== rplD, Large ribosomal subunit protein uL4 in Helicobacter pylori ==

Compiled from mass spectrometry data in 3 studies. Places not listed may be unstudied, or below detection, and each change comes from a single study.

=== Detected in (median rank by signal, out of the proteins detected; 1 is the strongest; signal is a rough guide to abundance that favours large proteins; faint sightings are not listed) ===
cultured cells | rank 92 of 1100 (3 studies, 59 to 180)

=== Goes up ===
trypsin shaving vs no trypsin, 10 min, unfixed cells, in shaving supernatant of live Helicobacter pylori strain J99 cells: 7.1-fold (n=4)
trypsin shaving vs no trypsin, 20 min, unfixed cells, in shaving supernatant of live Helicobacter pylori strain J99 cells: 6.7-fold (n=4)
trypsin shaving vs no trypsin, 30 min, unfixed cells, in shaving supernatant of live Helicobacter pylori strain J99 cells: 6.8-fold (n=4)
trypsin shaving vs no trypsin, 10 min, PFA-fixed cells, in shaving supernatant of live Helicobacter pylori strain J99 cells: 1.7-fold (n=4)